Th (Tyrosine 3-monooxygenase), Rattus norvegicus

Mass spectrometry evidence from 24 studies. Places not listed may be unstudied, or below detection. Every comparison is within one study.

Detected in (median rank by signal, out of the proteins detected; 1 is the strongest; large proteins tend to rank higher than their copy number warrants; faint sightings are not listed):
  cultured neuronal cells	rank 6 of 6300 (1 study)
  PC12 cells	rank 14 of 3600 (3 studies, 4 to 22)
  nucleus accumbens	rank 600 of 5900 (2 studies, 590 to 610)
  neurointermediate lobe of pituitary	rank 2200 of 7400 (2 studies, 1400 to 3100)
  hippocampus	rank 1500 of 3100 (3 studies, 1100 to 5800)
  lateral septum	rank 1800 of 3800 (1 study)
  brain	rank 1900 of 3000 (6 studies, 1100 to 3100)
  frontal cortex	rank 3000 of 5800 (2 studies, 2800 to 3300)
  spinal cord	rank 4400 of 6700 (2 studies, 3900 to 4800)

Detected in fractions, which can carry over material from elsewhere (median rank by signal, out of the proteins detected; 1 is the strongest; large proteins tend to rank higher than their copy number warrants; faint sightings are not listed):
  PC12 cells, culture medium	rank 6 of 1600 (2 studies, 5 to 8)
  cultured neuronal cells, culture medium	rank 12 of 2900 (1 study)
  striatum, membranes	rank 360 of 2400 (1 study)

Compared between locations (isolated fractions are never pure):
  Rattus norvegicus | liver vs brain | quantified only in brain (n=8, technical repeats)